**Trypanosoma cruzi SEP domain-containing protein (TCDM_06823) [V5AVR5]**

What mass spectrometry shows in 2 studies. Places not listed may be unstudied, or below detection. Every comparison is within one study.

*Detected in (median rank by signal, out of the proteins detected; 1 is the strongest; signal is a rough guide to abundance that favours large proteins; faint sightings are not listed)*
cultured cells: no. 1100 of 3400 (2 studies, 650 to 1600)
cultured cells (Trypanosoma cruzi with Rattus norvegicus): no. 1300 of 3100 (1 study)

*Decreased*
metacyclic trypomastigotes vs epimastigotes — Trypanosoma cruzi Sylvio X10 metacyclic trypomastigotes purified from culture vs Trypanosoma cruzi Sylvio X10 epimastigotes from axenic culture — 1.5× (n=4)